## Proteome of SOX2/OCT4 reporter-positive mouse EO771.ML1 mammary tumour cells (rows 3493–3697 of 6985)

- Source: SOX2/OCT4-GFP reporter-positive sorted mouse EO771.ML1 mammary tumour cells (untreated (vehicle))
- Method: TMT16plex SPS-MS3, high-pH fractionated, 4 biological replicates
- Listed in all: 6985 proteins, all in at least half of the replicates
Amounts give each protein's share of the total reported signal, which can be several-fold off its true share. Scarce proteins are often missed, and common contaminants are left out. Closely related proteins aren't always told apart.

3493. Setd1a, Histone-lysine N-methyltransferase SETD1A  74 ppm
3494. Snap29, Synaptosomal-associated protein 29  74 ppm
3495. Washc1, WASH complex subunit 1  74 ppm
3496. Wdr55, WD repeat-containing protein 55  74 ppm
3497. Nhsl3, NHS-like protein 3  74 ppm
3498. Plekhg3, Pleckstrin homology domain-containing family G member 3  73 ppm
3499. Gigyf1, GRB10-interacting GYF protein 1  73 ppm
3500. Acot2, Acyl-coenzyme A thioesterase 2, mitochondrial  73 ppm
3501. Ccnk, Cyclin-K  73 ppm
3502. Prkci, Protein kinase C  73 ppm
3503. Cdk9, Cyclin-dependent kinase 9  73 ppm
3504. Pon3, Serum paraoxonase/lactonase 3  73 ppm
3505. Plin2, Perilipin  73 ppm
3506. Fnta, Uncharacterized protein  73 ppm
3507. Chid1, Chitinase domain-containing protein 1  73 ppm
3508. Dnttip1, Deoxynucleotidyltransferase terminal-interacting protein 1  73 ppm
3509. B3gnt3, Hexosyltransferase  73 ppm
3510. Rrp9, U3 small nucleolar RNA-interacting protein 2  73 ppm
3511. Mettl3, N(6)-adenosine-methyltransferase catalytic subunit METTL3  73 ppm
3512. Srfbp1, Serum response factor-binding protein 1  73 ppm
3513. Rtf2, Replication termination factor 2  73 ppm
3514. Trip4, Activating signal cointegrator 1  73 ppm
3515. Gon4l, GON-4-like protein  73 ppm
3516. Tcf25, Ribosome quality control complex subunit TCF25  73 ppm
3517. Edem3, alpha-1,2-Mannosidase  73 ppm
3518. Nudt3, Diphosphoinositol polyphosphate phosphohydrolase 1  73 ppm
3519. Wwc2, Protein WWC2  73 ppm
3520. Ncoa6, Nuclear receptor coactivator 6  73 ppm
3521. Ythdf1, YTH domain-containing family protein 1  73 ppm
3522. Parva, Alpha-parvin  73 ppm
3523. Rrp8, Ribosomal RNA-processing protein 8  73 ppm
3524. Uck1, Uridine-cytidine kinase 1  73 ppm
3525. Tubgcp4, Gamma-tubulin complex component  73 ppm
3526. Casp12, Caspase-12  72 ppm
3527. Pdk1, [Pyruvate dehydrogenase (acetyl-transferring)] kinase isozyme 1, mitochondrial  72 ppm
3528. Fam117b, Protein FAM117B  72 ppm
3529. Abt1, Activator of basal transcription 1  72 ppm
3530. Map2k2, Dual-specificity mitogen-activated protein kinase kinase 2  72 ppm
3531. Shq1, Protein SHQ1 homolog  72 ppm
3532. Cog8, Conserved oligomeric Golgi complex subunit 8  72 ppm
3533. Reep5, Receptor expression-enhancing protein  72 ppm
3534. Sppl2a, Signal peptide peptidase-like 2A  72 ppm
3535. Palm, MKIAA0270 protein  72 ppm
3536. Tmed7, Transmembrane p24-trafficking protein 7  72 ppm
3537. Tmem115, Transmembrane protein 115  72 ppm
3538. Slc23a2, Solute carrier family 23 member 2  72 ppm
3539. Mix23, Protein MIX23  72 ppm
3540. Atp2c1, Calcium-transporting ATPase  72 ppm
3541. Cmpk1, UMP-CMP kinase  72 ppm
3542. Cfap36, Cilia- and flagella-associated protein 36  72 ppm
3543. Hint1, Adenosine 5'-monophosphoramidase HINT1  72 ppm
3544. Gne, Bifunctional UDP-N-acetylglucosamine 2-epimerase/N-acetylmannosamine kinase  72 ppm
3545. Lrrfip2, Leucine-rich repeat flightless-interacting protein 2  72 ppm
3546. Afg1l, AFG1-like ATPase  72 ppm
3547. Ankrd11, Ankyrin repeat domain-containing protein 11  72 ppm
3548. Ube2c, Ubiquitin-conjugating enzyme E2 C  72 ppm
3549. Gen1, Flap endonuclease GEN homolog 1  72 ppm
3550. Septin10, Septin-10  72 ppm
3551. Cltb, Clathrin light chain  72 ppm
3552. Rassf1, Ras association domain-containing protein 1  72 ppm
3553. Ndufaf4, NADH dehydrogenase [ubiquinone] 1 alpha subcomplex assembly factor 4  72 ppm
3554. Ufsp2, Ufm1-specific protease 2  72 ppm
3555. Mtbp, Mdm2-binding protein  72 ppm
3556. Smndc1, Survival of motor neuron-related-splicing factor 30  72 ppm
3557. Zrsr2, U2 small nuclear ribonucleoprotein auxiliary factor 35 kDa subunit-related protein 2  72 ppm
3558. Gpaa1, GPI-anchor transamidase component GPAA1  72 ppm
3559. Leprel4, Endoplasmic reticulum protein SC65  72 ppm
3560. Mtx1, Metaxin-1  72 ppm
3561. Mthfsd, Methenyltetrahydrofolate synthase domain-containing protein  72 ppm
3562. Rps20, Small ribosomal subunit protein uS10  72 ppm
3563. Rmdn3, Regulator of microtubule dynamics protein 3  72 ppm
3564. Rnf31, Putative Ariadne-like ubiquitin ligase PAUL  72 ppm
3565. Arhgap12, Rho GTPase-activating protein 12  72 ppm
3566. Trim30a, Tripartite motif-containing protein 30A  71 ppm
3567. Lin54, Protein lin-54 homolog  71 ppm
3568. Itsn1, Intersectin-1  71 ppm
3569. Gpsm2, G-protein-signaling modulator 2  71 ppm
3570. Vars2, Valine--tRNA ligase, mitochondrial  71 ppm
3571. Dyrk1a, Dual-specificity tyrosine-phosphorylation-regulated kinase 1A  71 ppm
3572. Orc2, Origin recognition complex, subunit 2-like (S. cerevisiae)  71 ppm
3573. Agap3, Arf-GAP with GTPase, ANK repeat and PH domain-containing protein 3  71 ppm
3574. Emc3, ER membrane protein complex subunit 3  71 ppm
3575. Nat2, Arylamine N-acetyltransferase 2  71 ppm
3576. Git1, ARF GTPase-activating protein GIT1  71 ppm
3577. Babam2, BRISC and BRCA1-A complex member 2  71 ppm
3578. Chmp4b, Charged multivesicular body protein 4b  71 ppm
3579. Mterf3, Transcription termination factor 3, mitochondrial  71 ppm
3580. Ndufa7, NADH dehydrogenase  71 ppm
3581. Lgals8, Galectin  71 ppm
3582. Ube2r2, Ubiquitin-conjugating enzyme E2 R2  71 ppm
3583. Sumo3, SMT3 suppressor of mif two 3 homolog 3 (Yeast), isoform CRA_b  71 ppm
3584. Aebp1, Adipocyte enhancer-binding protein 1  71 ppm
3585. Rfc4, Replication factor C subunit 4  71 ppm
3586. Dctd, Deoxycytidylate deaminase  71 ppm
3587. Nt5dc3, 5'-nucleotidase domain-containing protein 3  71 ppm
3588. Dis3l2, DIS3-like exonuclease 2  71 ppm
3589. Cstf1, Cleavage stimulation factor subunit 1  71 ppm
3590. Pmf1, Polyamine-modulated factor 1  71 ppm
3591. Usp25, Ubiquitin carboxyl-terminal hydrolase 25  71 ppm
3592. Mrpl41, Large ribosomal subunit protein mL41  71 ppm
3593. Exosc4, Exosome complex component RRP41  71 ppm
3594. Mrpl38, Large ribosomal subunit protein mL38  71 ppm
3595. Exosc6, Exosome complex component MTR3  71 ppm
3596. Ncs1, Neuronal calcium sensor 1  71 ppm
3597. Pisd, Phosphatidylserine decarboxylase proenzyme, mitochondrial  71 ppm
3598. Cemip2, Cell surface hyaluronidase  70 ppm
3599. Wdfy1, WD repeat and FYVE domain-containing protein 1  70 ppm
3600. Csrp2, Smooth muscle LIM protein  70 ppm
3601. Clta, Clathrin light chain  70 ppm
3602. Tgfbr3, Transforming growth factor beta receptor type 3  70 ppm
3603. Prmt9, Protein arginine N-methyltransferase 9  70 ppm
3604. 2900026A02Rik, RIKEN cDNA 2900026A02 gene  70 ppm
3605. Usp33, Ubiquitin carboxyl-terminal hydrolase  70 ppm
3606. Bcs1l, Mitochondrial chaperone BCS1  70 ppm
3607. Mxra8, Matrix remodeling-associated protein 8  70 ppm
3608. Imp3, U3 small nucleolar ribonucleoprotein protein IMP3  70 ppm
3609. Recql, ATP-dependent DNA helicase Q1  70 ppm
3610. Adrbk1, G protein-coupled receptor kinase  70 ppm
3611. Il17ra, Interleukin-17 receptor A  70 ppm
3612. Prepl, Uncharacterized protein  70 ppm
3613. Adnp2, Activity-dependent neuroprotector homeobox protein 2  70 ppm
3614. Mcrs1, FHA domain-containing protein  70 ppm
3615. Stambpl1, AMSH-like protease  70 ppm
3616. Tkfc, Triokinase/FMN cyclase  70 ppm
3617. Fkbp11, Peptidyl-prolyl cis-trans isomerase FKBP11  70 ppm
3618. Nosip, Nitric oxide synthase-interacting protein  70 ppm
3619. Sdc1, Syndecan  70 ppm
3620. Mgat2, Uncharacterized protein  70 ppm
3621. Ltv1, Protein LTV1 homolog  70 ppm
3622. Ece1, Endothelin-converting enzyme 1  70 ppm
3623. Ubxn7, UBX domain-containing protein 7  70 ppm
3624. Ap2s1, AP-2 complex subunit sigma  70 ppm
3625. Scaf1, Splicing factor, arginine/serine-rich 19  70 ppm
3626. Nmral1, NmrA-like family domain-containing protein 1  70 ppm
3627. Rbck1, RanBP-type and C3HC4-type zinc finger-containing protein 1  70 ppm
3628. Tradd, TNFRSF1A-associated via death domain  70 ppm
3629. Prnp, Major prion protein  70 ppm
3630. Sap30bp, SAP30-binding protein  70 ppm
3631. Mrpl40, Mitochondrial ribosomal protein L40  70 ppm
3632. Commd9, COMM domain-containing protein 9  69 ppm
3633. Tipin, TIMELESS-interacting protein  69 ppm
3634. Lsm14a, Protein LSM14 homolog A  69 ppm
3635. Ctdspl2, CTD small phosphatase-like protein 2  69 ppm
3636. Adprh, ADP-ribosylarginine hydrolase, isoform CRA_a  69 ppm
3637. Ate1, Arginyl-tRNA--protein transferase 1  69 ppm
3638. Zmynd11, Zinc finger MYND domain-containing protein 11  69 ppm
3639. Aldh5a1, Succinate-semialdehyde dehydrogenase, mitochondrial  69 ppm
3640. Erich1, Glutamate-rich protein 1  69 ppm
3641. Surf2, Surfeit gene 2  69 ppm
3642. 1600027N09Rik, MRG-binding protein  69 ppm
3643. Cxxc1, Uncharacterized protein  69 ppm
3644. Acox1, Peroxisomal acyl-coenzyme A oxidase 1  69 ppm
3645. Tonsl, Nuclear factor of kappa light polypeptide gene enhancer in B-cells inhibitor-like 2  69 ppm
3646. Melk, Non-specific serine/threonine protein kinase  69 ppm
3647. Dnaaf9, Dynein axonemal assembly factor 9  69 ppm
3648. Morc1, MORC family CW-type zinc finger protein 1  69 ppm
3649. Tor1b, Torsin-1B  69 ppm
3650. Psmb10, Proteasome subunit beta  69 ppm
3651. Taf15, TAF15 RNA polymerase II, TATA box binding protein (TBP)-associated factor  69 ppm
3652. Gcc1, GRIP and coiled-coil domain-containing protein 1  69 ppm
3653. Tomm7, Mitochondrial import receptor subunit TOM7 homolog  69 ppm
3654. Fam179b, Fam179b protein  69 ppm
3655. Polr3a, DNA-directed RNA polymerase subunit  69 ppm
3656. Bclaf3, BCLAF1 and THRAP3 family member 3  69 ppm
3657. Fah, Fumarylacetoacetase  69 ppm
3658. Lxn, Latexin  69 ppm
3659. Prodh, Proline dehydrogenase 1, mitochondrial  69 ppm
3660. Mrps17, Small ribosomal subunit protein uS17m  69 ppm
3661. Kdm1b, Lysine-specific histone demethylase 1B  69 ppm
3662. Gmpr2, GMP reductase 2  69 ppm
3663. Cwc15, Spliceosome-associated protein CWC15 homolog  69 ppm
3664. Cyba, Cytochrome b-245 light chain  69 ppm
3665. Gins4, DNA replication complex GINS protein SLD5  69 ppm
3666. Tada1, Transcriptional adapter 1  69 ppm
3667. Hgh1, Protein HGH1 homolog  69 ppm
3668. Dph6, Diphthine--ammonia ligase  69 ppm
3669. Kmt2a, Histone-lysine N-methyltransferase 2A  68 ppm
3670. Ech1, Delta(3,5)-Delta(2,4)-dienoyl-CoA isomerase, mitochondrial  68 ppm
3671. Cpeb4, Cytoplasmic polyadenylation element-binding protein 4  68 ppm
3672. Brd3, Bromodomain-containing protein 3  68 ppm
3673. Gm20498, PDZ domain-containing protein  68 ppm
3674. Zfc3h1, Zinc finger, C3H1-type-containing  68 ppm
3675. Atad5, ATPase family AAA domain-containing protein 5  68 ppm
3676. Echdc3, Enoyl-CoA hydratase domain-containing protein 3, mitochondrial  68 ppm
3677. Rc3h1, Uncharacterized protein  68 ppm
3678. Pdlim4, PDZ and LIM domain protein 4  68 ppm
3679. Rpf2, MCG1407, isoform CRA_a  68 ppm
3680. Chkb, Choline/ethanolamine kinase  68 ppm
3681. Cdkn1b, Cyclin-dependent kinase inhibitor 1B  68 ppm
3682. Frmd4a, FERM domain-containing protein 4A  68 ppm
3683. Saraf, Store-operated calcium entry-associated regulatory factor  68 ppm
3684. Rreb1, Ras-responsive element-binding protein 1  68 ppm
3685. Usp38, Ubiquitin carboxyl-terminal hydrolase 38  68 ppm
3686. Ube2v2, Ubiquitin-conjugating enzyme E2 variant 2  68 ppm
3687. Kifap3, Kinesin-associated protein 3  68 ppm
3688. Znf608, Zinc finger protein 608  68 ppm
3689. Fgfr1, Fibroblast growth factor receptor 1  68 ppm
3690. Sdhc, Succinate dehydrogenase complex, subunit C, integral membrane protein  68 ppm
3691. F3, Tissue factor  68 ppm
3692. P3h1, Prolyl 3-hydroxylase 1  67 ppm
3693. Tra2b, Transformer-2 protein homolog beta  67 ppm
3694. D630045J12Rik, RIKEN cDNA D630045J12 gene  67 ppm
3695. Mtres1, Mitochondrial transcription rescue factor 1  67 ppm
3696. Ncstn, Nicastrin  67 ppm
3697. Pip5k1c, Phosphatidylinositol 4-phosphate 5-kinase type-1 gamma  67 ppm